Title: SM with a 21:0 acyl chain

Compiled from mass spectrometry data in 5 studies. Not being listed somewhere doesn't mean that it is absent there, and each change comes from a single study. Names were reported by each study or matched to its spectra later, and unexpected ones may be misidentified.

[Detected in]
- blood plasma (Homo sapiens)  1 study
- blood serum (Homo sapiens)  1 study
- sciatic nerve (Mus musculus)  1 study
- blood plasma (Mus musculus)  1 study
- epididymal adipose tissue (Mus musculus)  1 study
- cerebral cortex (Mus musculus)  1 study
- liver (Mus musculus)  1 study
- skeletal muscle (Mus musculus)  1 study

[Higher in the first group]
- aged (112 weeks) vs young (8 weeks) [cerebral cortex of male C57BL/6J mice]: 1.5-fold (n=5)

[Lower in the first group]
- high-fat diet vs control diet, at 16 weeks [blood plasma of male C57BL/6 mice]: 1.9-fold (n=10)
- aged (112 weeks) vs young (8 weeks) [liver of male C57BL/6J mice]: 1.7-fold (n=5)